Title: Vacuolar protein sorting-associated protein VPS4 (NCU06942) in Neurospora crassa [Q7S0H4]

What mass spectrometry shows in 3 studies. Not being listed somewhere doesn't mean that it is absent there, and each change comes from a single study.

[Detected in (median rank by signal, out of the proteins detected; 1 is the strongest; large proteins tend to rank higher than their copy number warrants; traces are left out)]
* mycelium; #880 of 3600 (1 study)
* cultured cells; #1400 of 3200 (2 studies, 1300 to 1400)
* conidia; #1500 of 3600 (1 study)